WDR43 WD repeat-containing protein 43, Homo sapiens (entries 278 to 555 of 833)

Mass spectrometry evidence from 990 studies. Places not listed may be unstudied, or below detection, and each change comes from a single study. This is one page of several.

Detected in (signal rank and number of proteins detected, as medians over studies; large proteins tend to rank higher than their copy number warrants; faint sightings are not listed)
• hepatic stellate cells [no. 1800 of 6400 (1 study)]
• fibroblasts (Homo sapiens with Murine respirovirus) [no. 1900 of 7300 (1 study)]
• neural progenitor cells [no. 1900 of 7300 (3 studies, 1600 to 2700)]
• OE33 cells [no. 1500 of 4600 (2 studies, 970 to 2000)]
• foreskin fibroblasts [no. 1900 of 7200 (1 study)]
• Hs 578T cells [no. 1700 of 5600 (2 studies, 1500 to 1900)]
• iPSC-derived myoblasts [no. 1700 of 5700 (1 study)]
• SK-N-BE(2)-C cells [no. 1500 of 4700 (1 study)]
• glioblastoma cells [no. 1800 of 6400 (5 studies, 1400 to 6500)]
• OCI cells [no. 1200 of 2900 (1 study)]
• osteoblasts [no. 1900 of 7100 (1 study)]
• Huh7 cells (Homo sapiens with SARS coronavirus) [no. 1800 of 6500 (1 study)]
• THP-1 cells [no. 1600 of 5000 (16 studies, middle half 1300 to 2200)]
• HT-1080 cells [no. 1600 of 5000 (5 studies, 760 to 2100)]
• HPDE cells [no. 1100 of 2500 (1 study)]
• H441 cells [no. 2000 of 7600 (3 studies, 910 to 2500)]
• urothelial tumor cells [no. 1400 of 3700 (1 study)]
• MDA-MB-435 cells [no. 1000 of 2000 (1 study)]
• GAMG cells [no. 1900 of 7000 (2 studies, 1800 to 2000)]
• HUVEC-CS cells [no. 1800 of 5900 (1 study)]
• LNCaP cells [no. 1800 of 6100 (6 studies, 760 to 2800)]
• AsPC-1 cells [no. 1700 of 5300 (2 studies)]
• H1792 cells [no. 1200 of 2900 (1 study)]
• C1R cells [no. 1100 of 2200 (1 study)]
• SK-N-SH cells (Homo sapiens with Severe acute respiratory syndrome coronavirus 2) [no. 1600 of 4600 (1 study)]
• U-87 MG cells [no. 2000 of 7400 (3 studies, 1500 to 2100)]
• Huh7 xenograft tumor (Homo sapiens with Mus musculus) [no. 1500 of 4400 (1 study)]
• HK-2 cells (Homo sapiens with Severe acute respiratory syndrome coronavirus 2) [no. 1500 of 4300 (1 study)]
• HFFF-TERT fibroblasts (Homo sapiens with Human betaherpesvirus 5) [no. 1900 of 7000 (2 studies, 1700 to 2200)]
• dermal microvascular endothelial cells [no. 1900 of 6700 (2 studies, 1700 to 2100)]
• LOUCY cells [no. 1400 of 3600 (1 study)]
• glioma stem cells [no. 2200 of 8500 (2 studies, 1600 to 2700)]
• AC16 cells (Homo sapiens with Severe acute respiratory syndrome coronavirus 2) [no. 1600 of 4400 (1 study)]
• MCF7 cells [no. 1700 of 5200 (24 studies, middle half 1300 to 2000)]
• NLF cells [no. 1400 of 3600 (1 study)]
• QBI-293 cells [no. 2000 of 7000 (1 study)]
• SCC-25 cells [no. 1400 of 3300 (1 study)]
• LNCaP-abl cells [no. 1000 of 1900 (1 study)]
• WM239A cells [no. 2000 of 7200 (1 study)]
• SUIT-2 cells [no. 1200 of 2500 (1 study)]
• breast cell lines [no. 1200 of 2300 (1 study)]
• hESC-derived organoids [no. 2000 of 7200 (1 study)]
• HSB-2 cells [no. 1400 of 3300 (1 study)]
• low-grade serous ovarian carcinoma cell lines [no. 1800 of 5500 (1 study)]
• BJ-5ta cells [no. 1900 of 6400 (1 study)]
• limbal epithelial stem cells [no. 1500 of 4100 (1 study)]
• HK-2 cells [no. 1600 of 4600 (2 studies, 1400 to 1900)]
• NCI-H292 cells [no. 1900 of 6000 (1 study)]
• memory T cells [no. 1800 of 5500 (1 study)]
• Caco-2 cells (Homo sapiens with Severe acute respiratory syndrome coronavirus 2) [no. 1700 of 5100 (4 studies, 1500 to 2000)]
• kidney tubular epithelial cells [no. 2300 of 9200 (1 study)]
• Burkitt lymphoma tumor [no. 1700 of 4900 (1 study)]
• HCCLM3 cells [no. 1900 of 5800 (1 study)]
• SK-OV-3 cells [no. 1700 of 4800 (3 studies, 1400 to 2200)]
• HFFF2 cells (Homo sapiens with Human betaherpesvirus 5) [no. 2000 of 6800 (1 study)]
• bone marrow plasma cells [no. 1900 of 5900 (1 study)]
• umbilical vein endothelial cells [no. 1900 of 5600 (4 studies, 1200 to 2300)]
• KARPAS-45 cells [no. 1400 of 3400 (1 study)]
• NCI-H1650 cells [no. 1400 of 3300 (1 study)]
• pericytes [no. 2000 of 6500 (1 study)]
• NBL-S cells [no. 1600 of 3900 (1 study)]
• KURAMOCHI cells [no. 1800 of 5100 (1 study)]
• HFFF-TERT fibroblasts [no. 2100 of 6900 (2 studies, 2000 to 2200)]
• Caco-2 cells [no. 1800 of 5200 (3 studies, 1400 to 2800)]
• 22Rv1 cells [no. 1800 of 5100 (8 studies, middle half 1300 to 2100)]
• OECM-1 cells [no. 2100 of 6700 (1 study)]
• MUTZ-3 cells [no. 1600 of 4200 (1 study)]
• A549 cells (Homo sapiens with Severe acute respiratory syndrome coronavirus 2) [no. 1600 of 4100 (4 studies, 1200 to 2100)]
• HFFF-TERT fibroblasts (Homo sapiens with Vaccinia virus) [no. 2100 of 6900 (2 studies, 2000 to 2200)]
• naive T cells [no. 1900 of 5400 (1 study)]
• peripheral blood leukemia cells [no. 1900 of 5600 (3 studies, 1300 to 2000)]
• OKF6/TERT1 cells [no. 1700 of 4100 (1 study)]
• diffuse intrinsic pontine glioma cells [no. 1300 of 2600 (1 study)]
• trophoblast stem cells [no. 1900 of 5200 (2 studies, 1700 to 2000)]
• TT cells [no. 2300 of 8100 (1 study)]
• HCT-15 cells [no. 1900 of 5400 (1 study)]
• LM3 cells [no. 1900 of 5300 (1 study)]
• intracellular in epithelial cells (Pseudomonas aeruginosa with Homo sapiens) [no. 1700 of 4200 (1 study)]
• DKFZ-BT40 cells [no. 1900 of 5600 (1 study)]
• HPB-ALL cells [no. 1500 of 3200 (1 study)]
• DAOY cells [no. 2000 of 5900 (2 studies, 830 to 3200)]
• H1944 cells [no. 1300 of 2700 (1 study)]
• EBC-1 cells [no. 1800 of 5000 (2 studies, 1800 to 1900)]
• ARPE-19 cells [no. 2100 of 6600 (2 studies, 2000 to 2300)]
• pericytes (Homo sapiens with Human immunodeficiency virus 1 with Severe acute respiratory syndrome coronavirus 2) [no. 2100 of 6500 (1 study)]
• brain endothelial cells [no. 2400 of 8500 (1 study)]
• luminal progenitor cells [no. 2000 of 5800 (1 study)]
• neural stem cells [no. 2400 of 8400 (2 studies, 2300 to 2500)]
• ALL-SIL cells [no. 1500 of 3300 (1 study)]
• H1299 cells [no. 2300 of 7300 (3 studies, 1300 to 4200)]
• pericytes (Homo sapiens with Severe acute respiratory syndrome coronavirus 2) [no. 2100 of 6500 (1 study)]
• lung adenocarcinoma cells [no. 2200 of 7100 (2 studies, 520 to 4000)]
• Ramos cells [no. 1800 of 4500 (5 studies, 880 to 3500)]
• induced neurons [no. 2300 of 7600 (3 studies, 2000 to 4200)]
• astrocytes (Homo sapiens with Human immunodeficiency virus 1 with Severe acute respiratory syndrome coronavirus 2) [no. 2000 of 5600 (1 study)]
• A549-hACE2 cells (Homo sapiens with Severe acute respiratory syndrome coronavirus 2) [no. 2200 of 6700 (1 study)]
• HFF-1 cells (Homo sapiens with Human betaherpesvirus 5) [no. 1900 of 5100 (1 study)]
• glioblastoma stem cells [no. 1500 of 2900 (2 studies)]
• tonsil [no. 1900 of 5000 (1 study)]
• CD4+CCR6+ T cells [no. 1900 of 5000 (1 study)]
• metastatic pancreatic ductal adenocarcinoma tumor [no. 2300 of 7000 (1 study)]
• stem cell-derived cerebral organoids [no. 2000 of 5600 (1 study)]
• SW1710 cells [no. 1400 of 2500 (1 study)]
• brain microvascular endothelial cells [no. 2000 of 5100 (4 studies, 1600 to 2700)]
• SCC13 cells [no. 1800 of 4400 (1 study)]
• SQ20B cells [no. 1600 of 3200 (1 study)]
• A549-hACE2 cells [no. 2200 of 6700 (1 study)]
• mobilized peripheral blood CD34+ cells [no. 2500 of 8300 (1 study)]
• RPTEC/TERT1 cells [no. 1600 of 3300 (2 studies, 1400 to 1700)]
• esophagus [no. 2100 of 5900 (2 studies, 1700 to 2500)]
• KM12SM cells [no. 2300 of 6700 (1 study)]
• H226 cells [no. 1600 of 3100 (1 study)]
• enteroids [no. 2200 of 6300 (1 study)]
• iPSC-derived cardioids [no. 1900 of 4600 (1 study)]
• colorectal adenoma [no. 2000 of 5200 (2 studies, 1700 to 2400)]
• HPAF-II cells [no. 1500 of 2700 (3 studies, 1300 to 1500)]
• bladder cancer cell lines [no. 2000 of 4900 (1 study)]
• tumor [no. 2200 of 6200 (1 study)]
• cancer-associated fibroblasts [no. 2300 of 6700 (2 studies, 2200 to 2400)]
• PC-3 cells [no. 2200 of 5800 (10 studies, middle half 1700 to 2500)]
• NCI-H838 cells [no. 1600 of 3100 (1 study)]
• VCaP cells [no. 2300 of 6300 (2 studies, 1200 to 3300)]
• astrocytes (Homo sapiens with Severe acute respiratory syndrome coronavirus 2) [no. 2100 of 5600 (1 study)]
• vertebra bone marrow [no. 2100 of 5400 (1 study)]
• RMG-1 cells [no. 1400 of 2500 (1 study)]
• KM12C cells [no. 2400 of 6800 (1 study)]
• kidney endothelial cells [no. 2700 of 8500 (1 study)]
• leukemic stem/progenitor cells [no. 2600 of 7800 (1 study)]
• C-28/I2 cells [no. 1800 of 3800 (1 study)]
• nasal epithelium ALI culture [no. 1900 of 4300 (1 study)]
• aortic endothelial cells [no. 2700 of 8600 (1 study)]
• BT-549 cells [no. 2200 of 5900 (4 studies, 1600 to 2700)]
• organotypic epidermis [no. 2400 of 6700 (1 study)]
• colorectal tumor [no. 2600 of 8000 (2 studies, 1800 to 3400)]
• intrahepatic cholangiocarcinoma cell lines [no. 1500 of 2700 (1 study)]
• exocrine pancreas [no. 2300 of 5800 (2 studies)]
• HLE-B3 cells [no. 2000 of 4600 (1 study)]
• colon cancer cells [no. 2300 of 6100 (1 study)]
• nasal epithelium ALI culture (Homo sapiens with Severe acute respiratory syndrome coronavirus 2) [no. 2000 of 4300 (1 study)]
• epidermis of skin equivalent [no. 1800 of 3700 (1 study)]
• UPMM3 cells [no. 1700 of 3200 (1 study)]
• H4 cells [no. 2100 of 5100 (1 study)]
• monocyte-derived macrophages [no. 2400 of 6200 (2 studies, 890 to 3900)]
• Capan-2 cells [no. 2100 of 4900 (1 study)]
• hematopoietic stem cells [no. 1800 of 3500 (1 study)]
• IMR-90 cells [no. 2600 of 7500 (1 study)]
• amniotic fluid cells [no. 1600 of 2700 (1 study)]
• KMS-34 cells [no. 2100 of 4700 (1 study)]
• ChiPS4 cells [no. 1900 of 3900 (1 study)]
• 786-O cells [no. 1400 of 2200 (1 study)]
• LN-18 cells [no. 1400 of 2300 (1 study)]
• BT12 cells [no. 1500 of 2400 (1 study)]
• Expi293F cells [no. 1800 of 3400 (1 study)]
• MFM223 and MDA-MB-231 cells [no. 2500 of 6900 (1 study)]
• iPSC-derived neural cells [no. 2800 of 8300 (1 study)]
• lung endothelial cells [no. 2800 of 8500 (1 study)]
• astrocytes [no. 2100 of 4800 (2 studies, 2000 to 2200)]
• AGS cells [no. 2200 of 5300 (3 studies, 1800 to 2200)]
• PL45 cells [no. 1500 of 2500 (1 study)]
• U251 cells [no. 2500 of 6600 (2 studies, 1900 to 3100)]
• PNT1A cells [no. 2300 of 5300 (1 study)]
• podocytes [no. 1700 of 2900 (1 study)]
• PC-3 and PC-3M cells [no. 1600 of 2600 (1 study)]
• medulloblastoma tumor [no. 2800 of 8300 (1 study)]
• granulosa cells [no. 2200 of 5200 (2 studies, 1900 to 2600)]
• bronchial epithelial cells [no. 1900 of 3600 (2 studies, 1200 to 2600)]
• LGG275 astrocytoma cells [no. 2300 of 5300 (1 study)]
• EA.hy926 cells [no. 2800 of 7900 (2 studies, 2500 to 3100)]
• KM12L4a cells [no. 2400 of 5600 (1 study)]
• epidermis [no. 1600 of 2400 (2 studies)]
• JSQ-3 cells [no. 1800 of 3300 (1 study)]
• IMR-32 cells [no. 1800 of 3200 (1 study)]
• BeWo b30 cells [no. 2000 of 4000 (1 study)]
• iPSC-derived endothelial cells [no. 2600 of 6700 (1 study)]
• H1688 cells [no. 1500 of 2200 (1 study)]
• COR-L24 cells [no. 3000 of 8500 (1 study)]
• adipose-derived stem cells [no. 1800 of 3100 (1 study)]
• iPSC-derived cardiomyocytes [no. 2600 of 6200 (5 studies, 1500 to 4400)]
• UPMD2 cells [no. 1800 of 3200 (1 study)]
• valve interstitial cells [no. 2800 of 7600 (1 study)]
• KGN cells [no. 2200 of 4600 (2 studies, 2000 to 2400)]
• VL-17A cells [no. 2500 of 6100 (1 study)]
• keratinocytes [no. 2100 of 4100 (6 studies, 1300 to 2500)]
• soleus muscle [no. 2500 of 5800 (1 study)]
• pancreatic duct-like organoids [no. 2300 of 5000 (2 studies, 2200 to 2500)]
• lentoid bodies [no. 3100 of 8700 (1 study)]
• HFFF-TERT fibroblasts (Homo sapiens with human cytomegalovirus) [no. 2500 of 5800 (1 study)]
• chronic lymphocytic leukemia cells [no. 2100 of 4000 (2 studies, 1800 to 2400)]
• iPSC-derived retinal pigment epithelium [no. 2900 of 7600 (1 study)]
• AC16 cells [no. 2700 of 6500 (2 studies, 1500 to 3800)]
• kidney organoids [no. 2200 of 4200 (1 study)]
• T47D cells [no. 2500 of 5600 (5 studies, 1700 to 3300)]
• epidermal keratinocytes [no. 1900 of 3400 (2 studies, 1800 to 2100)]
• CD8+ T cells [no. 1700 of 2600 (3 studies, 1100 to 1800)]
• HFFF2 cells [no. 2800 of 6700 (1 study)]
• pelvis bone marrow [no. 2500 of 5500 (1 study)]
• coronary artery endothelial cells [no. 2300 of 4800 (2 studies, 2000 to 2700)]
• testis [no. 2600 of 5700 (1 study)]
• BxPC-3 cells [no. 2000 of 3400 (2 studies)]
• iPSC-derived neuronal cells [no. 3000 of 7600 (1 study)]
• THP-1 macrophages [no. 2500 of 5500 (5 studies, 1200 to 3300)]
• placenta barrier model [no. 2900 of 7000 (1 study)]
• Ishikawa cells [no. 2800 of 6800 (1 study)]
• liver endothelial cells [no. 3200 of 8400 (1 study)]
• NT2-D1 cells [no. 2400 of 4800 (1 study)]
• blastocyst [no. 2600 of 5800 (1 study)]
• bronchial epithelial cells (Homo sapiens with Severe acute respiratory syndrome-related coronavirus) [no. 2500 of 5400 (1 study)]
• CHLA-266 cells [no. 1800 of 2700 (1 study)]
• ovarian tumor [no. 3000 of 7300 (3 studies, 2900 to 3000)]
• activated CD4+ T cells [no. 2000 of 3400 (1 study)]
• induced regulatory T cells [no. 2100 of 3500 (1 study)]
• pancreatic stellate cells [no. 2300 of 4200 (1 study)]
• head and neck squamous cell carcinoma tumor [no. 3400 of 9200 (1 study)]
• pancreatic tumor [no. 3200 of 8200 (2 studies, 2500 to 3900)]
• MOLT-4 cells [no. 2700 of 5600 (2 studies, 2100 to 3200)]
• iPSC-derived midbrain progenitor cells [no. 2900 of 6700 (1 study)]
• SK-N-BE(2) cells [no. 2900 of 6600 (2 studies, 690 to 5100)]
• iPSC-derived neurons [no. 2900 of 6800 (6 studies, 1700 to 4400)]
• A1847 cells [no. 2400 of 4400 (1 study)]
• medulloblastoma [no. 3100 of 7700 (2 studies, 2800 to 3500)]
• cardiac endothelial cells [no. 3300 of 8400 (1 study)]
• telencephalic organoids [no. 2800 of 5900 (1 study)]
• patient-derived tumoroids [no. 2900 of 6600 (1 study)]
• iPSC-derived astrocytes (Homo sapiens with JC polyomavirus) [no. 3100 of 7600 (1 study)]
• MRC-5 cells (Homo sapiens with Simian adenovirus Y25 with Severe acute respiratory syndrome coronavirus 2) [no. 2800 of 5900 (1 study)]
• skin [no. 2600 of 5000 (4 studies, 1700 to 3200)]
• brainstem organoids [no. 2000 of 3000 (1 study)]
• dermal fibroblasts [no. 2800 of 5800 (6 studies, 2300 to 3500)]
• peripheral blood leukocytes [no. 2300 of 4100 (1 study)]
• liver metastasis [no. 3100 of 7000 (1 study)]
• 143B cells [no. 2500 of 4500 (1 study)]
• blood outgrowth endothelial cells [no. 3400 of 8300 (1 study)]
• bronchial epithelial cells (Homo sapiens with Severe acute respiratory syndrome coronavirus 2) [no. 2700 of 5400 (1 study)]
• pancreatic islets [no. 2800 of 5800 (2 studies, 2800 to 2900)]
• DKFZ-BT66 cells [no. 2900 of 5700 (1 study)]
• MRC-5 cells [no. 2900 of 5900 (1 study)]
• thymus [no. 2100 of 3100 (1 study)]
• WaGa cells (Homo sapiens with Merkel cell polyomavirus) [no. 2500 of 4200 (1 study)]
• retinal pigment epithelium [no. 3300 of 7100 (1 study)]
• brain organoids (Homo sapiens with Oropouche virus) [no. 2800 of 5200 (1 study)]
• pancreas [no. 3100 of 6200 (1 study)]
• midbrain organoids [no. 3100 of 6300 (1 study)]
• iPSC-derived astrocytes [no. 3300 of 6800 (4 studies, 2100 to 3800)]
• meibomian gland carcinoma cells [no. 2400 of 3800 (1 study)]
• NCI-H660 cells [no. 3900 of 9500 (1 study)]
• neurons [no. 3000 of 5800 (1 study)]
• double-positive cells [no. 3000 of 5800 (1 study)]
• SaOS-2 cells [no. 3300 of 7000 (1 study)]
• QH cells [no. 2400 of 3500 (1 study)]
• prostate cancer organoids [no. 3400 of 7100 (1 study)]
• skull bone marrow [no. 2700 of 4300 (1 study)]
• endothelial colony forming cells [no. 3700 of 8300 (1 study)]
• dentate gyrus [no. 2800 of 4900 (1 study)]
• hepatocytes [no. 2900 of 5200 (2 studies)]
• lung [no. 3800 of 8800 (3 studies, 2200 to 3900)]
• kidney [no. 2500 of 3700 (2 studies, 1900 to 3000)]
• jejunal enteroids [no. 3400 of 6700 (1 study)]
• skin fibroblasts [no. 2800 of 4500 (5 studies, 2300 to 3500)]
• transplanted colon organoids [no. 2800 of 4700 (1 study)]
• bone marrow mesenchymal stromal cells [no. 2900 of 4800 (2 studies, 2600 to 3300)]
• choroid plexus organoids [no. 3300 of 6300 (1 study)]
• synovial membrane [no. 3500 of 7000 (1 study)]
• LNCaP AI cells [no. 3500 of 6700 (1 study)]
• synovial fibroblasts [no. 3300 of 6000 (1 study)]
• peripheral blood mononuclear cells [no. 3400 of 6100 (4 studies, 3200 to 3600)]
• BT40 cells [no. 3000 of 4600 (1 study)]
• endothelial cells [no. 2900 of 4300 (1 study)]
• liver [no. 3500 of 6000 (7 studies, 1900 to 4600)]
• aortic smooth muscle cells [no. 3300 of 5300 (1 study)]
• primary hepatocytes [no. 3300 of 5400 (2 studies)]
• exocrine pancreas parenchyma [no. 3500 of 5900 (1 study)]
• breast [no. 3700 of 6600 (2 studies, 2400 to 5000)]
• pelvis [no. 3400 of 5400 (1 study)]
• iPSC-derived microglia [no. 3800 of 6700 (2 studies, 3300 to 4300)]
• lung microvascular endothelial cells [no. 3100 of 4600 (1 study)]
• cortical organoids [no. 3700 of 6100 (1 study)]
• intestinal epithelial cell monolayers [no. 3500 of 5500 (1 study)]
• iPSC-derived macrophages [no. 4600 of 9100 (1 study)]